Protein abundance in naive mouse J1 embryonic stem cells (1 to 434 of 4783)

Mouse J1 embryonic stem cells were kept in the naive ground state in serum-free defined medium with 2i (MEK and GSK3 inhibitors) and LIF. Whole-cell lysates were profiled to describe the proteome of these wild-type cells, which serve as the reference for studying the TET enzymes that oxidize 5-methylcytosine in DNA.

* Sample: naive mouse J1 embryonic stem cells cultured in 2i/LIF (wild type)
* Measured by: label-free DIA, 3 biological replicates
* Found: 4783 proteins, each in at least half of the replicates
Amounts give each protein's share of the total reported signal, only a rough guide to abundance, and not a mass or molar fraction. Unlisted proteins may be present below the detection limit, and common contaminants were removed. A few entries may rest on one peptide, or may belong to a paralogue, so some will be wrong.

| symbol | protein | abundance (%) |
| --- | --- | --- |
| H4c1 | Histone H4 | 7.4 |
| H2bc7/H2bc3/H2bc12/… | Histone H2B type 1-F/J/L | 4.9 |
| H3-5/H3-3a | Histone H3.3C | 3.6 |
| Actb/Actg1 | Actin, cytoplasmic 1 | 2.1 |
| Tuba1b | Tubulin alpha-1B chain | 1.4 |
| Hsp90ab1 | Heat shock protein HSP 90-beta | 1.4 |
| Hspa8 | Heat shock cognate 71 kDa protein | 1.2 |
| H2ac4/H2ac6/H2ac7/… | Histone H2A type 1-B | 1.2 |
| Gapdh | Glyceraldehyde-3-phosphate dehydrogenase | 0.99 |
| Eef1a1 | Elongation factor 1-alpha 1 | 0.97 |
| Tubb4b | Tubulin beta-4B chain | 0.95 |
| Eno1 | Alpha-enolase | 0.87 |
| Rps27a | Ubiquitin-ribosomal protein eS31 fusion protein | 0.83 |
| Hsp90aa1 | Heat shock protein HSP 90-alpha | 0.77 |
| Ppia | Peptidyl-prolyl cis-trans isomerase A | 0.71 |
| Prdx1 | Peroxiredoxin-1 | 0.5 |
| Ncl | Nucleolin | 0.45 |
| Tubb2a | Tubulin beta-2A chain | 0.45 |
| Tubb5 | Tubulin beta-5 chain | 0.44 |
| Trim28 | Transcription intermediary factor 1-beta | 0.4 |
| Aldoa | Fructose-bisphosphate aldolase A | 0.4 |
| Npm1 | Nucleophosmin | 0.38 |
| Set | Protein SET | 0.37 |
| Pkm | Pyruvate kinase PKM | 0.37 |
| Nme1 | Nucleoside diphosphate kinase A | 0.36 |
| Rpl12 | Large ribosomal subunit protein uL11 | 0.35 |
| Rpl11 | Large ribosomal subunit protein uL5 | 0.31 |
| Rpl38 | Large ribosomal subunit protein eL38 | 0.3 |
| Hspe1 | 10 kDa heat shock protein, mitochondrial | 0.3 |
| Rpl14 | Large ribosomal subunit protein eL14 | 0.29 |
| Ran | GTP-binding nuclear protein Ran | 0.28 |
| H2az1/H2az2 | Histone H2A.Z | 0.27 |
| Rplp2 | Large ribosomal subunit protein P2 | 0.27 |
| Eif5a | Eukaryotic translation initiation factor 5A-1 | 0.27 |
| Atp5f1b | ATP synthase F(1) complex catalytic subunit beta, mitochondrial | 0.25 |
| Rps2 | Small ribosomal subunit protein uS5 | 0.25 |
| Rpl7 | Large ribosomal subunit protein uL30 | 0.24 |
| Pgk1 | Phosphoglycerate kinase 1 | 0.22 |
| Rps25 | Small ribosomal subunit protein eS25 | 0.22 |
| Rps8 | Small ribosomal subunit protein eS8 | 0.22 |
| Rpl7a | Large ribosomal subunit protein eL8 | 0.22 |
| Rpl6 | Large ribosomal subunit protein eL6 | 0.22 |
| Asns | Asparagine synthetase [glutamine-hydrolyzing] | 0.21 |
| Rpl27 | Large ribosomal subunit protein eL27 | 0.21 |
| Atp5f1a | ATP synthase F(1) complex subunit alpha, mitochondrial | 0.2 |
| Hmgb2 | High mobility group protein B2 | 0.2 |
| Rps18 | Small ribosomal subunit protein uS13 | 0.2 |
| Rpsa | Small ribosomal subunit protein uS2 | 0.19 |
| Rpl17 | Large ribosomal subunit protein uL22 | 0.19 |
| Rps4x | Small ribosomal subunit protein eS4 | 0.19 |
| Cfl1 | Cofilin-1 | 0.19 |
| Rpl4 | Large ribosomal subunit protein uL4 | 0.19 |
| Rpl5 | Large ribosomal subunit protein uL18 | 0.19 |
| Zfp790 | Zinc finger protein 571 | 0.19 |
| Rps14 | Small ribosomal subunit protein uS11 | 0.19 |
| Tpi1 | Triosephosphate isomerase | 0.19 |
| Rps12 | Small ribosomal subunit protein eS12 | 0.19 |
| Nme1nme2 | Nucleoside diphosphate kinase | 0.18 |
| Eef2 | Elongation factor 2 | 0.18 |
| Hnrnpk | Heterogeneous nuclear ribonucleoprotein K | 0.18 |
| Rps3a | Small ribosomal subunit protein eS1 | 0.18 |
| Gm10073 |  | 0.18 |
| Rps21 | Small ribosomal subunit protein eS21 | 0.18 |
| H1-2 | Histone H1.2 | 0.17 |
| Ywhaz | 14-3-3 protein zeta/delta | 0.17 |
| Hnrnpu | Heterogeneous nuclear ribonucleoprotein U | 0.17 |
| H1-3 | Histone H1.3 | 0.17 |
| Rps3 | Small ribosomal subunit protein uS3 | 0.17 |
| Hspd1 | 60 kDa heat shock protein, mitochondrial | 0.17 |
| Hnrnpa2b1 | Heterogeneous nuclear ribonucleoproteins A2/B1 | 0.17 |
| Naca | Nascent polypeptide-associated complex subunit alpha, muscle-specific form | 0.17 |
| Pfn1 | Profilin-1 | 0.16 |
| Gm11214 |  | 0.16 |
| Rps19 | Small ribosomal subunit protein eS19 | 0.16 |
| Eef1g | Elongation factor 1-gamma | 0.16 |
| Rpl24 | Large ribosomal subunit protein eL24 | 0.15 |
| Or14c40 | Olfactory receptor Olfr293 | 0.15 |
| Ahnak2 |  | 0.15 |
| Hnrnpa3 | Heterogeneous nuclear ribonucleoprotein A3 | 0.15 |
| Inca1 | Protein INCA1 | 0.15 |
| Rps20 | Small ribosomal subunit protein uS10 | 0.15 |
| Rpl22 | Large ribosomal subunit protein eL22 | 0.15 |
| Rps28 | Small ribosomal subunit protein eS28 | 0.15 |
| Rpl31 | Large ribosomal subunit protein eL31 | 0.14 |
| Rps16 | Small ribosomal subunit protein uS9 | 0.14 |
| Ddx5 | Probable ATP-dependent RNA helicase DDX5 | 0.14 |
| Pdia3 | Protein disulfide-isomerase A3 | 0.14 |
| Rpl23 | Large ribosomal subunit protein uL14 | 0.14 |
| H1-4 | Histone H1.4 | 0.14 |
| Slc25a5 | ADP/ATP translocase 2 | 0.14 |
| Fkbp4 | Peptidyl-prolyl cis-trans isomerase FKBP4 | 0.14 |
| Rps9 | Small ribosomal subunit protein uS4 | 0.14 |
| Rpl10 | Large ribosomal subunit protein uL16 | 0.14 |
| Ldha | L-lactate dehydrogenase A chain | 0.14 |
| Rpl3 | Large ribosomal subunit protein uL3 | 0.14 |
| Calr | Calreticulin | 0.14 |
| Rpl10a | Large ribosomal subunit protein uL1 | 0.14 |
| Rpl23a | Large ribosomal subunit protein uL23 | 0.14 |
| Pcna | Proliferating cell nuclear antigen | 0.14 |
| Ftl1 | Ferritin light chain 1 | 0.14 |
| Calm1/Calm2/Calm3 | Calmodulin-1 | 0.14 |
| Rps17 | Small ribosomal subunit protein eS17 | 0.14 |
| Rpl30 | Large ribosomal subunit protein eL30 | 0.14 |
| Fau | Ubiquitin-like FUBI-ribosomal protein eS30 fusion protein | 0.14 |
| Atp2a2 | Sarcoplasmic/endoplasmic reticulum calcium ATPase 2 | 0.13 |
| Sod1 | Superoxide dismutase [Cu-Zn] | 0.13 |
| Mthfd1l | Monofunctional C1-tetrahydrofolate synthase, mitochondrial | 0.13 |
| Fus | RNA-binding protein FUS | 0.13 |
| Tkt | Transketolase | 0.13 |
| Rpl9 | Large ribosomal subunit protein uL6 | 0.13 |
| Hspa9 | Stress-70 protein, mitochondrial | 0.13 |
| Fbl | rRNA 2'-O-methyltransferase fibrillarin | 0.13 |
| Mdh2 | Malate dehydrogenase, mitochondrial | 0.13 |
| Hnrnpl | Heterogeneous nuclear ribonucleoprotein L | 0.13 |
| Prdm16 | Histone-lysine N-methyltransferase PRDM16 | 0.12 |
| Rpl21 | Large ribosomal subunit protein eL21 | 0.12 |
| Or6b3 | Olfactory receptor | 0.12 |
| Eno2 | Gamma-enolase | 0.12 |
| Pa2g4 | Proliferation-associated protein 2G4 | 0.12 |
| Rplp1 | Large ribosomal subunit protein P1 | 0.12 |
| Cct5 | T-complex protein 1 subunit epsilon | 0.12 |
| Stip1 | Stress-induced-phosphoprotein 1 | 0.12 |
| Rps11 | Small ribosomal subunit protein uS17 | 0.12 |
| Rbmxl1 | RNA binding motif protein, X-linked-like-1 | 0.12 |
| Nap1l1 | Nucleosome assembly protein 1-like 1 | 0.12 |
| Eno3 | Beta-enolase | 0.12 |
| Rpl35a | Large ribosomal subunit protein eL33 | 0.11 |
| Psat1 | Phosphoserine aminotransferase | 0.11 |
| Rdx | Radixin | 0.11 |
| Rpl32 | Large ribosomal subunit protein eL32 | 0.11 |
| Hnrnpc | Heterogeneous nuclear ribonucleoproteins C1/C2 | 0.11 |
| Hnrnpm | Heterogeneous nuclear ribonucleoprotein M | 0.11 |
| Vat1l | Synaptic vesicle membrane protein VAT-1 homolog-like | 0.11 |
| Vdac1 | Non-selective voltage-gated ion channel VDAC1 | 0.11 |
| Rpl18 | Large ribosomal subunit protein eL18 | 0.11 |
| Bmp1 | Bone morphogenetic protein 1 | 0.11 |
| Hspa5 | Endoplasmic reticulum chaperone BiP | 0.11 |
| Hspa4 | Heat shock 70 kDa protein 4 | 0.11 |
| Rpl27a | Large ribosomal subunit protein uL15 | 0.11 |
| Upf2 | Regulator of nonsense transcripts 2 | 0.11 |
| Rpl26 | Large ribosomal subunit protein uL24 | 0.11 |
| Psmd8 | 26S proteasome non-ATPase regulatory subunit 8 | 0.11 |
| Actr3 | Actin-related protein 3 | 0.11 |
| Rpl15 | Large ribosomal subunit protein eL15 | 0.11 |
| Hnrnpa1 | Heterogeneous nuclear ribonucleoprotein A1 | 0.11 |
| Cct4 | T-complex protein 1 subunit delta | 0.11 |
| Rps6 | Small ribosomal subunit protein eS6 | 0.11 |
| Pabpc1 | Polyadenylate-binding protein 1 | 0.1 |
| Szt2 | KICSTOR complex protein SZT2 | 0.1 |
| Snu13 | NHP2-like protein 1 | 0.1 |
| Gsta4 | Glutathione S-transferase A4 | 0.1 |
| Ywhae | 14-3-3 protein epsilon | 0.1 |
| Rpl8 | Large ribosomal subunit protein uL2 | 0.1 |
| Srsf2 | Serine/arginine-rich splicing factor 2 | 0.1 |
| Ddx39a | ATP-dependent RNA helicase DDX39A | 0.1 |
| H3c2 | Histone H3.2 | 0.1 |
| Rpl34 | Large ribosomal subunit protein eL34 | 0.1 |
| Srsf3 | Serine/arginine-rich splicing factor 3 | 0.099 |
| Rack1 | Small ribosomal subunit protein RACK1 | 0.098 |
| Mdh1 | Malate dehydrogenase, cytoplasmic | 0.098 |
| Gm6793 | Heterogeneous nuclear ribonucleoprotein A3 | 0.098 |
| Khsrp | Far upstream element-binding protein 2 | 0.097 |
| Arnt | Aryl hydrocarbon receptor nuclear translocator | 0.096 |
| Tubb4a | Tubulin beta-4A chain | 0.095 |
| Rplp0 | Large ribosomal subunit protein uL10 | 0.094 |
| Rps15a | Small ribosomal subunit protein uS8 | 0.094 |
| Ptges3 | Prostaglandin E synthase 3 | 0.093 |
| Rps23 | Small ribosomal subunit protein uS12 | 0.093 |
| Cbx3 | Cbx3 protein | 0.092 |
| Hnrnpf | Heterogeneous nuclear ribonucleoprotein F | 0.092 |
| Eef1b | Elongation factor 1-beta | 0.092 |
| Lap3 | Cytosol aminopeptidase | 0.091 |
| Canx | Calnexin | 0.091 |
| Rps7 | Small ribosomal subunit protein eS7 | 0.091 |
| Serbp1 | SERPINE1 mRNA-binding protein 1 | 0.091 |
| Hmgb1 | High mobility group protein B1 | 0.09 |
| Lmnb1 | Lamin-B1 | 0.09 |
| Rpl13a | Large ribosomal subunit protein uL13 | 0.09 |
| Rad18 | E3 ubiquitin-protein ligase RAD18 | 0.089 |
| Rps15 | Small ribosomal subunit protein uS19 | 0.089 |
| Gm14226 | Envelope polyprotein | 0.088 |
| Dstn | Destrin | 0.088 |
| Rpl19 | Large ribosomal subunit protein eL19 | 0.087 |
| Cct6a | T-complex protein 1 subunit zeta | 0.086 |
| Hsp90b1 | Endoplasmin | 0.086 |
| Ptbp1 | Polypyrimidine tract-binding protein 1 | 0.085 |
| Prdx2 | Peroxiredoxin-2 | 0.085 |
| Ckb | Creatine kinase B-type | 0.085 |
| Atp5po | ATP synthase peripheral stalk subunit OSCP, mitochondrial | 0.085 |
| Rpl13 | Large ribosomal subunit protein eL13 | 0.085 |
| Erp29 | Endoplasmic reticulum resident protein 29 | 0.084 |
| Tcp1 | T-complex protein 1 subunit alpha | 0.083 |
| Cct8 | T-complex protein 1 subunit theta | 0.083 |
| Tpm1 | Tropomyosin 1, alpha | 0.082 |
| Cct3 | T-complex protein 1 subunit gamma | 0.082 |
| Uba1 | Ubiquitin-like modifier-activating enzyme 1 | 0.082 |
| Pgd | 6-phosphogluconate dehydrogenase, decarboxylating | 0.082 |
| Hspb1 | Heat shock protein beta-1 | 0.081 |
| Nasp | Nuclear autoantigenic sperm protein | 0.081 |
| Ywhaq | 14-3-3 protein theta | 0.081 |
| Eif4a3 | Eukaryotic initiation factor 4A-III | 0.08 |
| Rps5 | Small ribosomal subunit protein uS7 | 0.08 |
| G3bp1 | Ras GTPase-activating protein-binding protein 1 | 0.079 |
| Slc3a2 | Amino acid transporter heavy chain SLC3A2 | 0.078 |
| Atp5mg | ATP synthase F(0) complex subunit g, mitochondrial | 0.077 |
| Rps13 | Small ribosomal subunit protein uS15 | 0.077 |
| Gm5239 |  | 0.076 |
| Psma7 | Proteasome subunit alpha type-7 | 0.076 |
| Vcp | Transitional endoplasmic reticulum ATPase | 0.076 |
| Pgam1 | Phosphoglycerate mutase 1 | 0.075 |
| Ak2 | Adenylate kinase 2, mitochondrial | 0.074 |
| Nutf2 | Nuclear transport factor 2 | 0.074 |
| Tubb2b | Tubulin beta-2B chain | 0.074 |
| U2af2 | Splicing factor U2AF 65 kDa subunit | 0.073 |
| Atic | Bifunctional purine biosynthesis protein ATIC | 0.073 |
| Rcc2 | Protein RCC2 | 0.073 |
| Ttc23 | Tetratricopeptide repeat protein 23 | 0.072 |
| G3bp2 | Ras GTPase-activating protein-binding protein 2 | 0.072 |
| Rpl18a | Large ribosomal subunit protein eL20 | 0.072 |
| Txlnb | Beta-taxilin | 0.071 |
| Tpt1 | Translationally-controlled tumor protein | 0.071 |
| Hprt1 | Hypoxanthine-guanine phosphoribosyltransferase | 0.07 |
| Sae1 | SUMO-activating enzyme subunit 1 | 0.07 |
| Parp1 | Poly [ADP-ribose] polymerase | 0.07 |
| Ube2n | Ubiquitin-conjugating enzyme E2 N | 0.07 |
| Sh3glb2 | Endophilin-B2 | 0.07 |
| Impdh2 | Inosine-5'-monophosphate dehydrogenase 2 | 0.07 |
| St13 | Hsc70-interacting protein | 0.07 |
| C1qbp | Complement component 1 Q subcomponent-binding protein, mitochondrial | 0.07 |
| Kpnb1 | Importin subunit beta-1 | 0.07 |
| Txn | Thioredoxin | 0.069 |
| Slc35f3 | Solute carrier family 35 member F3 | 0.069 |
| Rbm8a | RNA-binding protein 8A | 0.069 |
| Cct2 | T-complex protein 1 subunit beta | 0.069 |
| Rpl28 | Large ribosomal subunit protein eL28 | 0.069 |
| P4hb | Protein disulfide-isomerase | 0.068 |
| Rttn | Rotatin | 0.068 |
| Vim | Vimentin | 0.068 |
| Glo1 | Lactoylglutathione lyase | 0.067 |
| Snrpd2 | Small nuclear ribonucleoprotein Sm D2 | 0.067 |
| Rpl35 | Large ribosomal subunit protein uL29 | 0.066 |
| Sfpq | Splicing factor, proline- and glutamine-rich | 0.066 |
| Cacybp | Calcyclin-binding protein | 0.066 |
| Eif4a1 | Eukaryotic initiation factor 4A-I | 0.066 |
| Actbl2 | Beta-actin-like protein 2 | 0.065 |
| Cct7 | T-complex protein 1 subunit eta | 0.065 |
| Snd1 | Staphylococcal nuclease domain-containing protein 1 | 0.065 |
| Uba2 | SUMO-activating enzyme subunit 2 | 0.064 |
| Prkdc | DNA-dependent protein kinase catalytic subunit | 0.064 |
| Srsf7 | Serine/arginine-rich splicing factor 7 | 0.063 |
| Ppid | Peptidyl-prolyl cis-trans isomerase D | 0.062 |
| Ywhag | 14-3-3 protein gamma | 0.062 |
| Glrx3 | Glutaredoxin-3 | 0.062 |
| Eef1d | Elongation factor 1-delta | 0.061 |
| Nolc1 | Nucleolar and coiled-body phosphoprotein 1 | 0.061 |
| Mybbp1a | Myb-binding protein 1A | 0.061 |
| Fkbp3 | Peptidyl-prolyl cis-trans isomerase FKBP3 | 0.06 |
| Tardbp | TAR DNA-binding protein 43 | 0.06 |
| Fscn1 | Fascin | 0.06 |
| Mcm5 | DNA replication licensing factor MCM5 | 0.059 |
| H1-5 | Histone H1.5 | 0.059 |
| Acly | ATP-citrate synthase | 0.059 |
| Ldhb | L-lactate dehydrogenase B chain | 0.059 |
| Ak1 | Adenylate kinase isoenzyme 1 | 0.058 |
| Nap1l4 | Nucleosome assembly protein 1-like 4 | 0.058 |
| Mif | Macrophage migration inhibitory factor | 0.058 |
| Akap12 | A-kinase anchor protein 12 | 0.058 |
| Eif3c | Eukaryotic translation initiation factor 3 subunit C | 0.057 |
| Akr1b1 | Aldo-keto reductase family 1 member B1 | 0.057 |
| Cltc | Clathrin heavy chain 1 | 0.056 |
| Psmc3 | 26S proteasome regulatory subunit 6A | 0.056 |
| Snrpd3 | Small nuclear ribonucleoprotein Sm D3 | 0.056 |
| Taldo1 | Transaldolase | 0.056 |
| Dnajc17 | DnaJ homolog subfamily C member 17 | 0.056 |
| Psmc6 | 26S proteasome regulatory subunit 10B | 0.056 |
| Gdi2 | Rab GDP dissociation inhibitor beta | 0.055 |
| Apex1 | DNA repair nuclease/redox regulator APEX1 | 0.055 |
| Ppa1 | Inorganic pyrophosphatase | 0.055 |
| Igf2bp1 | Insulin-like growth factor 2 mRNA-binding protein 1 | 0.055 |
| Ahcy | Adenosylhomocysteinase | 0.055 |
| Skp1 | S-phase kinase-associated protein 1 | 0.054 |
| Pfas | Phosphoribosylformylglycinamidine synthase | 0.054 |
| Nedd4 | E3 ubiquitin-protein ligase NEDD4 | 0.054 |
| Phgdh | D-3-phosphoglycerate dehydrogenase | 0.054 |
| Utrn | Utrophin | 0.054 |
| Sptlc2 | Serine palmitoyltransferase 2 | 0.053 |
| Anp32a | Acidic leucine-rich nuclear phosphoprotein 32 family member A | 0.053 |
| Msh2 | DNA mismatch repair protein Msh2 | 0.052 |
| Hdgf | Hepatoma-derived growth factor | 0.052 |
| Atp5if1 | ATPase inhibitor, mitochondrial | 0.052 |
| Runx2 | Runt-related transcription factor 2 | 0.052 |
| Pld2 | Phospholipase D2 | 0.052 |
| Nono | Non-POU domain-containing octamer-binding protein | 0.051 |
| Ppp2cb | Serine/threonine-protein phosphatase 2A catalytic subunit beta isoform | 0.051 |
| Ddx3x | ATP-dependent RNA helicase DDX3X | 0.051 |
| Eif4h | Eukaryotic translation initiation factor 4H | 0.051 |
| Eif3b | Eukaryotic translation initiation factor 3 subunit B | 0.051 |
| Sarnp | SAP domain-containing ribonucleoprotein | 0.05 |
| Recql5 | ATP-dependent DNA helicase Q5 | 0.05 |
| Ywhah | 14-3-3 protein eta | 0.05 |
| Pdia6 | Protein disulfide-isomerase A6 | 0.05 |
| Phb2 | Prohibitin-2 | 0.05 |
| Elavl1 | ELAV-like protein 1 | 0.05 |
| Dhx9 | ATP-dependent RNA helicase A | 0.05 |
| Hnrnpd | Heterogeneous nuclear ribonucleoprotein D0 | 0.049 |
| Cnn3 | Calponin-3 | 0.049 |
| L1td1 | LINE-1 type transposase domain-containing protein 1 | 0.049 |
| Rbbp7 | Histone-binding protein RBBP7 | 0.049 |
| Hnrnpab | Heterogeneous nuclear ribonucleoprotein A/B | 0.049 |
| Atf1 | Cyclic AMP-dependent transcription factor ATF-1 | 0.049 |
| Ctnna1 | Catenin alpha-1 | 0.049 |
| Ptma | Prothymosin alpha | 0.049 |
| Nop56 | Nucleolar protein 56 | 0.049 |
| Hsph1 | Heat shock protein 105 kDa | 0.049 |
| Sumo3 | Small ubiquitin-related modifier 3 | 0.049 |
| Flna | Filamin-A | 0.048 |
| Syncrip | Heterogeneous nuclear ribonucleoprotein Q | 0.048 |
| Pgr | Progesterone receptor | 0.048 |
| Mocs3 | Adenylyltransferase and sulfurtransferase MOCS3 | 0.048 |
| Nras | GTPase NRas | 0.048 |
| Ssb | Lupus La protein homolog | 0.047 |
| Btf3 | Transcription factor BTF3 | 0.047 |
| Aimp1 | Aminoacyl tRNA synthase complex-interacting multifunctional protein 1 | 0.047 |
| Park7 | Parkinson disease protein 7 homolog | 0.047 |
| Srsf4 | Serine and arginine-rich splicing factor 4 | 0.047 |
| Paics | Bifunctional phosphoribosylaminoimidazole carboxylase/phosphoribosylaminoimidazole succinocarboxamide synthetase | 0.047 |
| Eif4a2 | Eukaryotic initiation factor 4A-II | 0.046 |
| Sod2 | Superoxide dismutase [Mn], mitochondrial | 0.046 |
| Mcm3 | DNA replication licensing factor MCM3 | 0.046 |
| Ruvbl1 | RuvB-like 1 | 0.046 |
| Dek | Protein DEK | 0.046 |
| Prpf19 | Pre-mRNA-processing factor 19 | 0.046 |
| Gars1 | Glycine--tRNA ligase | 0.046 |
| Eif2s1 | Eukaryotic translation initiation factor 2 subunit 1 | 0.046 |
| Psma4 | Proteasome subunit alpha type-4 | 0.045 |
| Pebp1 | Phosphatidylethanolamine-binding protein 1 | 0.045 |
| Impdh1 | Inosine-5'-monophosphate dehydrogenase 1 | 0.045 |
| Fgd5 | FYVE, RhoGEF and PH domain-containing protein 5 | 0.045 |
| Rac1 | Ras-related C3 botulinum toxin substrate 1 | 0.045 |
| Psmc5 | 26S proteasome regulatory subunit 8 | 0.045 |
| Rsl1d1 | Ribosomal L1 domain-containing protein 1 | 0.045 |
| Atp1a1 | Sodium/potassium-transporting ATPase subunit alpha-1 | 0.045 |
| Vdac2 | Non-selective voltage-gated ion channel VDAC2 | 0.045 |
| Yars1 | Tyrosine--tRNA ligase | 0.045 |
| Copa | Coatomer subunit alpha | 0.045 |
| Usp10 | Ubiquitin carboxyl-terminal hydrolase 10 | 0.045 |
| Rps24 | Small ribosomal subunit protein eS24 | 0.044 |
| Ywhab | 14-3-3 protein beta/alpha | 0.044 |
| Gsr | Glutathione reductase, mitochondrial | 0.044 |
| Ube2v1 | Ubiquitin-conjugating enzyme E2 variant 1 | 0.044 |
| Hspa2 | Heat shock-related 70 kDa protein 2 | 0.044 |
| Ruvbl2 | RuvB-like 2 | 0.044 |
| Srrm1 | Serine/arginine repetitive matrix 1 | 0.044 |
| Etf1 | Eukaryotic peptide chain release factor subunit 1 | 0.044 |
| Ddx21 | Nucleolar RNA helicase 2 | 0.044 |
| Mcm6 | DNA replication licensing factor MCM6 | 0.043 |
| Gstp1 | Glutathione S-transferase P 1 | 0.043 |
| Rpl36a | Large ribosomal subunit protein eL42 | 0.043 |
| Dnaja1 | DnaJ homolog subfamily A member 1 | 0.043 |
| Top2a | DNA topoisomerase 2-alpha | 0.042 |
| Ddx27 | Probable ATP-dependent RNA helicase DDX27 | 0.042 |
| Kiaa1671 | Uncharacterized protein KIAA1671 | 0.042 |
| Top2b | DNA topoisomerase 2-beta | 0.042 |
| Bax | Apoptosis regulator BAX | 0.041 |
| Ube2i | SUMO-conjugating enzyme UBC9 | 0.041 |
| Anxa6 | Annexin | 0.041 |
| Abce1 | ATP-binding cassette sub-family E member 1 | 0.041 |
| Raly | RNA-binding protein Raly | 0.041 |
| Macroh2a1 | Core histone macro-H2A.1 | 0.04 |
| Supt16 | FACT complex subunit | 0.04 |
| Lars1 | Leucine--tRNA ligase, cytoplasmic | 0.04 |
| Pals2 | Protein PALS2 | 0.04 |
| Nsun2 | RNA cytosine C(5)-methyltransferase NSUN2 | 0.04 |
| Rbbp4 | Histone-binding protein RBBP4 | 0.04 |
| Adh5 | Alcohol dehydrogenase class-3 | 0.04 |
| Ass1 | Argininosuccinate synthase | 0.04 |
| Cand1 | Cullin-associated NEDD8-dissociated protein 1 | 0.04 |
| Ccdc71 | Coiled-coil domain-containing protein 71 | 0.04 |
| H1-1 | Histone H1.1 | 0.04 |
| Ttf1 | Transcription termination factor 1 | 0.039 |
| Shmt2 | Serine hydroxymethyltransferase, mitochondrial | 0.039 |
| Eif2s2 | Eukaryotic translation initiation factor 2 subunit 2 | 0.039 |
| Fubp1 | Far upstream element-binding protein 1 | 0.039 |
| Bzw1 | eIF5-mimic protein 2 | 0.039 |
| Dars1 | Aspartate--tRNA ligase, cytoplasmic | 0.039 |
| Msh6 | DNA mismatch repair protein Msh6 | 0.039 |
| Arhgdia | Rho GDP-dissociation inhibitor 1 | 0.039 |
| Psap | Prosaposin | 0.039 |
| Pdia4 | Protein disulfide-isomerase A4 | 0.039 |
| Prune2 | Protein prune homolog 2 | 0.038 |
| Aco2 | Aconitate hydratase, mitochondrial | 0.038 |
| Atp5pf | ATP synthase peripheral stalk subunit F6, mitochondrial | 0.038 |
| Gart | Trifunctional purine biosynthetic protein adenosine-3 | 0.038 |
| Vapa | Vesicle-associated membrane protein-associated protein A | 0.038 |
| Srsf1 | Serine/arginine-rich splicing factor 1 | 0.038 |
| Lmf1 | Lipase maturation factor 1 | 0.038 |
| Ddb1 | DNA damage-binding protein 1 | 0.038 |
| Qdpr | Dihydropteridine reductase | 0.038 |
| Ewsr1 | RNA-binding protein EWS | 0.038 |
| Vat1 | Synaptic vesicle membrane protein VAT-1 homolog | 0.038 |
| Prdx3 | Thioredoxin-dependent peroxide reductase, mitochondrial | 0.038 |
| Septin9 | Septin-9 | 0.037 |
| Fkbp1a | Peptidyl-prolyl cis-trans isomerase FKBP1A | 0.037 |
| Got2 | Aspartate aminotransferase, mitochondrial | 0.037 |
| FRRS1 | Ferric-chelate reductase 1 | 0.037 |
| Phf10 | PHD finger protein 10 | 0.037 |
| Or12e1 | Olfactory receptor | 0.037 |
| Idi1 | Isopentenyl-diphosphate Delta-isomerase 1 | 0.037 |
| Nipal1/Nipa2 | Magnesium transporter NIPA3 | 0.037 |
| Atp5pd | ATP synthase peripheral stalk subunit d, mitochondrial | 0.037 |
| Get3 | ATPase GET3 | 0.037 |
| Pdlim1 | PDZ and LIM domain protein 1 | 0.037 |
| Mtatp8 | ATP synthase F(0) complex subunit 8 | 0.037 |
| Blmh | Bleomycin hydrolase | 0.037 |
| Sf3b2 | Splicing factor 3B subunit 2 | 0.037 |
| Mcm4 | DNA replication licensing factor MCM4 | 0.036 |
| Usp14 | Ubiquitin carboxyl-terminal hydrolase 14 | 0.036 |
| Necap1 | Adaptin ear-binding coat-associated protein 1 | 0.036 |
| Rpl36 | Large ribosomal subunit protein eL36 | 0.036 |
| Sugt1 | Protein SGT1 homolog | 0.036 |
| Psmd4 | 26S proteasome non-ATPase regulatory subunit 4 | 0.036 |
| Pabpc4 | Polyadenylate-binding protein | 0.036 |
| Atad2b | ATPase family, AAA domain containing 2B | 0.036 |
| Nsfl1c | NSFL1 cofactor p47 | 0.035 |
| Sf3b3 | Splicing factor 3B subunit 3 | 0.035 |
| Kdm6a | Lysine-specific demethylase 6A | 0.035 |
| Nudt21 | Cleavage and polyadenylation specificity factor subunit 5 | 0.035 |
| Phox2b | Paired mesoderm homeobox protein 2B | 0.035 |
| Atp5mf | ATP synthase F(0) complex subunit f, mitochondrial | 0.035 |
| Clns1a | Methylosome subunit pICln | 0.035 |
| Alyref | THO complex subunit 4 | 0.034 |
| Ppib | Peptidyl-prolyl cis-trans isomerase B | 0.034 |
| Aars1 | Alanine--tRNA ligase, cytoplasmic | 0.034 |
| Bub3 | Mitotic checkpoint protein BUB3 | 0.034 |

The most abundant proteins are core histones, cytoplasmic actin, tubulins, the chaperones HSP90 and HSC70, glycolytic enzymes such as GAPDH, enolase and pyruvate kinase, and many ribosomal proteins. Nuclear proteins typical of rapidly dividing stem cells, such as nucleolin, nucleophosmin and TRIM28, also rank high.